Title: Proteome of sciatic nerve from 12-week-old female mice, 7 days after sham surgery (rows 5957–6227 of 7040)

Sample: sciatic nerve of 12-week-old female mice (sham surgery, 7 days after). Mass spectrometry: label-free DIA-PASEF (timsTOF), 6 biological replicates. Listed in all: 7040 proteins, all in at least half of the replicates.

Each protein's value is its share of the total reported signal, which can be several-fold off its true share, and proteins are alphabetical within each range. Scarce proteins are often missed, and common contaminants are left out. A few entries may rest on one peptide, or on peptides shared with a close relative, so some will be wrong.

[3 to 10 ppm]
symbol,accession,protein_name
Abca2,P41234,ATP-binding cassette sub-family A member 2
Abca3,Q8R420,Phospholipid-transporting ATPase ABCA3
Abcd4,O89016,Lysosomal cobalamin transporter ABCD4
Abl2,Q4JIM5,Tyrosine-protein kinase ABL2
Ackr1,Q9QUI6,Atypical chemokine receptor 1
Acp3,Q8CE08,Prostatic acid phosphatase
Acsbg1,Q99PU5,Long-chain-fatty-acid--CoA ligase ACSBG1
Actr3b,Q641P0,Actin-related protein 3B
Adgra2,Q91ZV8,Adhesion G protein-coupled receptor A2
Adhfe1,Q8R0N6,"Hydroxyacid-oxoacid transhydrogenase, mitochondrial"
Ahr,Ahr,
Ak4,Q9WUR9,"Adenylate kinase 4, mitochondrial"
Alkbh5,Q3TSG4,RNA demethylase ALKBH5
Anapc7,Q9WVM3,Anaphase-promoting complex subunit 7
Angptl7,Q8R1Q3,Angiopoietin-related protein 7
Ankrd46,Q8BTZ5,Ankyrin repeat domain-containing protein 46
Apc,Q61315,Adenomatous polyposis coli protein
Arhgap23,Q69ZH9,Rho GTPase-activating protein 23
Arhgap29,Q8CGF1,Rho GTPase-activating protein 29
Arhgef18,Q6P9R4,Rho guanine nucleotide exchange factor 18
Arhgef4/Arhgef9/Spata13,Q7TNR9,Rho guanine nucleotide exchange factor 4
Arl11,Q6P3A9,ADP-ribosylation factor-like protein 11
Arl14ep,Q8BIX3,ARL14 effector protein
Arl6ip4,Q9JM93,ADP-ribosylation factor-like protein 6-interacting protein 4
Asb3,Q9WV72,Ankyrin repeat and SOCS box protein 3
Asb6,Q91ZU1,Ankyrin repeat and SOCS box protein 6
Atad2,Q8CDM1,ATPase family AAA domain-containing protein 2
Atat1,Q8K341,Alpha-tubulin N-acetyltransferase 1
Atf7,Q8R0S1,Cyclic AMP-dependent transcription factor ATF-7
Aven,Q9D9K3,Cell death regulator Aven
Avl9,Q80U56,Late secretory pathway protein AVL9 homolog
Bet1l,O35153,BET1-like protein
Bnip3l,Q9Z2F7,BCL2/adenovirus E1B 19 kDa protein-interacting protein 3-like
Brd2,Q7JJ13,Bromodomain-containing protein 2
Brd4,Q9ESU6,Bromodomain-containing protein 4
Carmil2,Q3V3V9,"Capping protein, Arp2/3 and myosin-I linker protein 2"
Carnmt1,Q80UY1,Carnosine N-methyltransferase
Ccdc8,D3YZV8,Coiled-coil domain-containing protein 8 homolog
Cd1d1,P11609,Antigen-presenting glycoprotein CD1d1
Cd276,Q8VE98,CD276 antigen
Cd84,Q18PI6,SLAM family member 5
Cdip1,Q9DB75,Cell death-inducing p53-target protein 1
Cds1,P98191,Phosphatidate cytidylyltransferase 1
Cerk,Q8K4Q7,Ceramide kinase
Ces1e/Ces1f,Q64176,Carboxylesterase 1E
Ces1f,Q91WU0,Carboxylesterase 1F
Cgrrf1,Q8BMJ7,Cell growth regulator with RING finger domain protein 1
Ciao2a,Q9DCL2,Cytosolic iron-sulfur assembly component 2A
Clca3a1,Q9QX15,Calcium-activated chloride channel regulator 3A-1
Clcn4,Q61418,H(+)/Cl(-) exchange transporter 4
Clvs1/Clvs2,Q9D4C9,Clavesin-1
Cnot10,Q8BH15,CCR4-NOT transcription complex subunit 10
Cnot11,Q9CWN7,CCR4-NOT transcription complex subunit 11
Coa6,Q8BGD8,Cytochrome c oxidase assembly factor 6 homolog
Cox7a1,P56392,"Cytochrome c oxidase subunit 7A1, mitochondrial"
Crispld2,Q8BZQ2,Cysteine-rich secretory protein LCCL domain-containing 2
Crybb1,Q9WVJ5,Beta-crystallin B1
Cstpp1,Q8BHR8,Centriolar satellite-associated tubulin polyglutamylase complex regulator 1
Ctdspl2,Q8BG15,CTD small phosphatase-like protein 2
Cyb561d2,Q9WUE3,Transmembrane reductase CYB561D2
Cyth2,P63034,Cytohesin-2
Dars2,Q8BIP0,"Aspartate--tRNA ligase, mitochondrial"
Daxx,O35613,Death domain-associated protein 6
Dcaf13,Q6PAC3,DDB1- and CUL4-associated factor 13
Dcaf5,Q80T85,DDB1- and CUL4-associated factor 5
Ddx47,Q9CWX9,Probable ATP-dependent RNA helicase DDX47
Dennd6b/Sbf2,Q9D9V7,Protein DENND6B
Dhx8,A2A4P0,ATP-dependent RNA helicase DHX8
Dido1,Q8C9B9,Death-inducer obliterator 1
Dimt1,Q9D0D4,Dimethyladenosine transferase
Dnttip1,Q99LB0,Deoxynucleotidyltransferase terminal-interacting protein 1
Dpep2,Q8C255,Dipeptidase 2
Dph6,Q9CQ28,Diphthine--ammonia ligase
Dvl2/Dvl3,Q60838,Segment polarity protein dishevelled homolog DVL-2
Efcc1,Q9JJF6,EF-hand and coiled-coil domain-containing protein 1
Eif2d,Q61211,Eukaryotic translation initiation factor 2D
Eif4ebp1,Q60876,Eukaryotic translation initiation factor 4E-binding protein 1
Eif4ebp2,P70445,Eukaryotic translation initiation factor 4E-binding protein 2
Emg1,O35130,Ribosomal RNA small subunit methyltransferase NEP1
Enpp5,Q9EQG7,Ectonucleotide pyrophosphatase/phosphodiesterase family member 5
Evc,P57680,EvC complex member EVC
F8a1,Q00558,40-kDa huntingtin-associated protein
Fam107b,Q3TGF2,Protein FAM107B
Fam120b,Q6RI63,Constitutive coactivator of peroxisome proliferator-activated receptor gamma
Fam50a,Q9WV03,Protein FAM50A
Fanci/Tnpo3,Q8K368,Fanconi anemia group I protein homolog
Fars2,Q99M01,"Phenylalanine--tRNA ligase, mitochondrial"
Fas,P25446,Tumor necrosis factor receptor superfamily member 6
Fbxo30,Q8BJL1,F-box only protein 30
Fcgr4,A0A0B4J1G0,Low affinity immunoglobulin gamma Fc region receptor III-A
Fgd5,Q80UZ0,"FYVE, RhoGEF and PH domain-containing protein 5"
Fgfr1/Fgfr3/Fgfr4,P16092,Fibroblast growth factor receptor 1
Gbgt1,Q8VI38,"Globoside alpha-1,3-N-acetylgalactosaminyltransferase 1"
Ggact,Q923B0,Gamma-glutamylaminecyclotransferase
Gid8,Q9D7M1,Glucose-induced degradation protein 8 homolog
Gmip,Q6PGG2,GEM-interacting protein
Gnl2,Q99LH1,Nucleolar GTP-binding protein 2
Golga1,Q9CW79,Golgin subfamily A member 1
Golm2,Q6P2L7,Protein GOLM2
Gp1ba,O35930,Platelet glycoprotein Ib alpha chain
Gpr107,Q8BUV8,Protein GPR107
Guf1,Q8C3X4,"Translation factor Guf1, mitochondrial"
Habp2,Q8K0D2,Factor VII-activating protease
Habp4,Q9JKS5,Intracellular hyaluronan-binding protein 4
Hars2,Q99KK9,"Histidine--tRNA ligase, mitochondrial"
Heatr3,Q8BQM4,HEAT repeat-containing protein 3
Helz2,E9QAM5,3'-5' exoribonuclease HELZ2
Hic1,Q9R1Y5,Hypermethylated in cancer 1 protein
Ier3ip1,Q9CR20,Immediate early response 3-interacting protein 1
Ift27,Q9D0P8,Intraflagellar transport protein 27 homolog
Igsf10,Q3V1M1,Immunoglobulin superfamily member 10
Ihh/Shh,P97812,Indian hedgehog protein
Ints4,Q8CIM8,Integrator complex subunit 4
Ireb2,Q811J3,Iron-responsive element-binding protein 2
Irf5,P56477,Interferon regulatory factor 5
Isg20l2,Q3U1G5,Interferon-stimulated 20 kDa exonuclease-like 2
Itfg2,Q91WI7,KICSTOR complex protein ITFG2
Kank3,Q9Z1P7,KN motif and ankyrin repeat domain-containing protein 3
Kera,O35367,Keratocan
Lage3,Q9CR70,EKC/KEOPS complex subunit Lage3
Leng8,Q8CBY3,Leukocyte receptor cluster member 8 homolog
Leprotl1,Q9CQ74,Leptin receptor overlapping transcript-like 1
Lig1,P37913,DNA ligase 1
Lilrb3,Lilrb3,
Lmo4,P61969,LIM domain transcription factor LMO4
Ltbp3,Q61810,Latent-transforming growth factor beta-binding protein 3
Ltf,P08071,Lactotransferrin
Ly6h,Q9WUC3,Lymphocyte antigen 6H
Map3k7,Q62073,Mitogen-activated protein kinase kinase kinase 7
Map4k3,Q99JP0,Mitogen-activated protein kinase kinase kinase kinase 3
Masp1,P98064,Mannan-binding lectin serine protease 1
Mbd1,Q9Z2E2,Methyl-CpG-binding domain protein 1
Mcfd2,Q8K5B2,Multiple coagulation factor deficiency protein 2 homolog
Mcmbp,Q8R3C0,Mini-chromosome maintenance complex-binding protein
Meaf6,Q2VPQ9,Chromatin modification-related protein MEAF6
Mettl16,Q9CQG2,RNA N(6)-adenosine-methyltransferase METTL16
Mettl7b,Mettl7b,
Mitd1,Q8VDV8,MIT domain-containing protein 1
Mknk1,O08605,MAP kinase-interacting serine/threonine-protein kinase 1
Mmp19,Q9JHI0,Matrix metalloproteinase-19
Mmtag2,Q99LX5,Multiple myeloma tumor-associated protein 2 homolog
Mon1a,Q6PDG8,Vacuolar fusion protein MON1 homolog A
Mrpl11,Q9CQF0,Large ribosomal subunit protein uL11m
Mrpl18,Q9CQL5,Large ribosomal subunit protein uL18m
Mtus1,Q5HZI1,Microtubule-associated tumor suppressor 1 homolog
Myh8,P13542,Myosin-8
Myo3b,Q1EG27,Myosin-IIIb
Nab2,Q61127,NGFI-A-binding protein 2
Nars2,Q8BGV0,Asparaginyl-tRNA synthetase
Nat8l,Q3UGX3,N-acetylaspartate synthetase
Nedd1,P33215,Protein NEDD1
Nelfa,Q8BG30,Negative elongation factor A
Neu1,O35657,Sialidase-1
Nlgn2/Nlgn3/Nlgn4l,Q69ZK9,Neuroligin-2
Nmt2,O70311,Glycylpeptide N-tetradecanoyltransferase 2
Nol11,Q8BJW5,Nucleolar protein 11
Nop9,Q8BMC4,Nucleolar protein 9
Nr2c2ap,Q3TV70,Nuclear receptor 2C2-associated protein
Nrn1,Q8CFV4,Neuritin
Ntaq1,Q80WB5,Protein N-terminal glutamine amidohydrolase
Ntrk3,Q6VNS1,NT-3 growth factor receptor
Nudt10/Nudt11,P0C027,Diphosphoinositol polyphosphate phosphohydrolase 3-alpha
Oard1,Q8R5F3,ADP-ribose glycohydrolase OARD1
Olfm1,O88998,Noelin
Patl1,Q3TC46,Protein PAT1 homolog 1
Paxbp1,P58501,PAX3- and PAX7-binding protein 1
Pcnt,P48725,Pericentrin
Pde1b,Q01065,"Dual specificity calcium/calmodulin-dependent 3',5'-cyclic nucleotide phosphodiesterase 1B"
Pde4a/Pde4d,O89084,"3',5'-cyclic-AMP phosphodiesterase 4A"
Pde4dip,Q80YT7,Myomegalin
Phldb2,Q8K1N2,Pleckstrin homology-like domain family B member 2
Piezo1,E2JF22,Piezo-type mechanosensitive ion channel component 1
Plekhg3,Q4VAC9,Pleckstrin homology domain-containing family G member 3
Pola1,P33609,DNA polymerase alpha catalytic subunit
Pola2,P33611,DNA polymerase alpha subunit B
Polr1f,Q78WZ7,DNA-directed RNA polymerase I subunit RPA43
Proz,Q9CQW3,Vitamin K-dependent protein Z
Psen1,P49769,Presenilin-1
Ptpn21,Q62136,Tyrosine-protein phosphatase non-receptor type 21
Pum2,Q80U58,Pumilio homolog 2
Pus10,Q9D3U0,tRNA pseudouridine synthase Pus10
Pusl1,A2ADA5,tRNA pseudouridine synthase-like 1
Qpctl,Q8BH73,Glutaminyl-peptide cyclotransferase-like protein
Rab3ip,Q68EF0,Rab-3A-interacting protein
Ralgps2,Q9ERD6,Ras-specific guanine nucleotide-releasing factor RalGPS2
Rapgef4,Q9EQZ6,Rap guanine nucleotide exchange factor 4
Rasl12,Q08AT1,Ras-like protein family member 12
Rdh13,Q8CEE7,Retinol dehydrogenase 13
Rfesd,Q8K2P6,Rieske domain-containing protein
Rgl2,Q61193,Ral guanine nucleotide dissociation stimulator-like 2
Rgs19,Q9CX84,Regulator of G-protein signaling 19
Rmdn2,Q8BSE0,Regulator of microtubule dynamics protein 2
Rnaseh2b,Q80ZV0,Ribonuclease H2 subunit B
Rnasel,Q05921,2-5A-dependent ribonuclease
Rnf11,Q9QYK7,RING finger protein 11
Rngtt,O55236,mRNA-capping enzyme
Rpap1,Q80TE0,RNA polymerase II-associated protein 1
Rpp30,O88796,Ribonuclease P protein subunit p30
Rragb,Q6NTA4,Ras-related GTP-binding protein B
Samd4a,Q8CBY1,Protein Smaug homolog 1
Scg3,P47867,Secretogranin-3
Scn4b,Q7M729,Sodium channel regulatory subunit beta-4
Scube1/Scube2,Q6NZL8,"Signal peptide, CUB and EGF-like domain-containing protein 1"
Senp3,Q9EP97,Sentrin-specific protease 3
Sfrp2,P97299,Secreted frizzled-related protein 2
Shank3,Q4ACU6,SH3 and multiple ankyrin repeat domains protein 3
Slc1a4,O35874,Neutral amino acid transporter A
Slc25a15,Q9WVD5,Mitochondrial ornithine transporter 1
Slc35a3,Q8R1T4,UDP-N-acetylglucosamine transporter
Slc39a10,Q6P5F6,Zinc transporter ZIP10
Slc7a14,Q8BXR1,Solute carrier family 7 member 14
Slco2b1,Q8BXB6,Solute carrier organic anion transporter family member 2B1
Smg9,Q9DB90,Nonsense-mediated mRNA decay factor SMG9
Smpdl3a,P70158,Cyclic GMP-AMP phosphodiesterase SMPDL3A
Snx13,Q6PHS6,Sorting nexin-13
Sos2,Q02384,Son of sevenless homolog 2
Spag7,Q7TNE3,Sperm-associated antigen 7
Spats2,Q8K1N4,Spermatogenesis-associated serine-rich protein 2
Spg11,Q3UHA3,Spatacsin
Spns1,Q8R0G7,Protein spinster homolog 1
Srbd1,Q497V5,S1 RNA-binding domain-containing protein 1
Stard3,Q61542,StAR-related lipid transfer protein 3
Sv2c,Q69ZS6,Synaptic vesicle glycoprotein 2C
Syf2,Q9D198,Pre-mRNA-splicing factor SYF2
Tbc1d9/Tbc1d9b,Q3UYK3,TBC1 domain family member 9
Tbl3,Q8C4J7,Transducin beta-like protein 3
Tbp,P29037,TATA-box-binding protein
Tbxa2r,P30987,Thromboxane A2 receptor
Tcf25,Q8R3L2,Ribosome quality control complex subunit TCF25
Terf2ip,Q91VL8,Telomeric repeat-binding factor 2-interacting protein 1
Tex10,Q3URQ0,Testis-expressed protein 10
Thada,A8C756,tRNA (32-2'-O)-methyltransferase regulator THADA
Thg1l,Q9CY52,Probable tRNA(His) guanylyltransferase
Timm10b,Q9WV96,Mitochondrial import inner membrane translocase subunit Tim10 B
Timm22,Q9CQ85,Mitochondrial import inner membrane translocase subunit Tim22
Tjap1,Q9DCD5,Tight junction-associated protein 1
Tm7sf3,Q9CRG1,Transmembrane 7 superfamily member 3
Tma16,Q9CR02,Translation machinery-associated protein 16
Tmem106a,Q8VC04,Transmembrane protein 106A
Tmem126b,Q9D1R1,"Complex I assembly factor TMEM126B, mitochondrial"
Tmem143,Q8VD26,Transmembrane protein 143
Tmem161a,Q8VCA6,Transmembrane protein 161A
Tmem97,Q8VD00,Sigma intracellular receptor 2
Tnik,P83510,Traf2 and NCK-interacting protein kinase
Tp53bp2,Q8CG79,Apoptosis-stimulating of p53 protein 2
Tpgs1,Q99MS8,Tubulin polyglutamylase complex subunit 1
Tpk1,Q9R0M5,Thiamine pyrophosphokinase 1
Trafd1,Q3UDK1,TRAF-type zinc finger domain-containing protein 1
Tram2,Q924Z5,Translocating chain-associated membrane protein 2
Trim12a,Q99PQ1,Tripartite motif-containing protein 12A
Ttc9c,Q810A3,Tetratricopeptide repeat protein 9C
Ubap1,Q8BH48,Ubiquitin-associated protein 1
Ube2e2/Ube2e3,Q91W82,Ubiquitin-conjugating enzyme E2 E2
Ubr5,Q80TP3,E3 ubiquitin-protein ligase UBR5
Uhrf2,Q7TMI3,E3 ubiquitin-protein ligase UHRF2
Usp16,Q99LG0,Ubiquitin carboxyl-terminal hydrolase 16
Usp34,Q6ZQ93,Ubiquitin carboxyl-terminal hydrolase 34
Utp15,Q8C7V3,U3 small nucleolar RNA-associated protein 15 homolog
Vav3,Q9R0C8,Guanine nucleotide exchange factor VAV3
Vill,Q91YD6,Villin-like protein
Vps37b,Q8R0J7,Vacuolar protein sorting-associated protein 37B
Wdr20,Q9D5R2,WD repeat-containing protein 20
Wdr33,Q8K4P0,pre-mRNA 3' end processing protein WDR33
Wiz,O88286,Protein Wiz
Xxylt1,Q3U4G3,Xyloside xylosyltransferase 1
Yipf3,Q3UDR8,Protein YIPF3
Zdhhc5,Q8VDZ4,Palmitoyltransferase ZDHHC5
Zhx3,Q8C0Q2,Zinc fingers and homeoboxes protein 3
Zmynd11,Q8R5C8,Zinc finger MYND domain-containing protein 11
Znf385a,Q8VD12,Zinc finger protein 385A
Znf598,Q80YR4,E3 ubiquitin-protein ligase ZNF598